**Danio rerio 10 kDa heat shock protein, mitochondrial (hspe1)**

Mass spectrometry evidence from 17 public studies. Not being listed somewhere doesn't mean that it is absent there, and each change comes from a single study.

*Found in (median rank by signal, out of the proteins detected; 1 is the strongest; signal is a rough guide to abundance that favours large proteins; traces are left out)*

- endothelial cells  rank 73 of 2000 (1 study)
- liver  rank 98 of 3000 (2 studies, 51 to 140)
- atrium  rank 180 of 5300 (1 study)
- ventricle  rank 180 of 5000 (1 study)
- larval trunk  rank 250 of 5700 (1 study)
- sperm  rank 280 of 4700 (1 study)
- PAC2 cells  rank 450 of 6400 (1 study)
- embryo  rank 300 of 2700 (2 studies, 280 to 320)
- testis  rank 200 of 1100 (1 study)
- tectum and habenula  rank 160 of 720 (1 study)
- heart atrium  rank 180 of 830 (1 study)
- larva  rank 300 of 1300 (1 study)
- medulla oblongata  rank 210 of 580 (1 study)
- heart ventricle  rank 200 of 440 (1 study)
- gut  rank 250 of 480 (1 study)
- eye  rank 460 of 1700 (2 studies, 360 to 560)
- telencephalon  rank 360 of 700 (1 study)

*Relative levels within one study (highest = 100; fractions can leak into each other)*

- fractions of heart ventricle: whole 100

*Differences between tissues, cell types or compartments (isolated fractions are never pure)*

- lens nucleus vs lens cortex, in lens of adult wild-type AB zebrafish: 2.8-fold higher (n=3)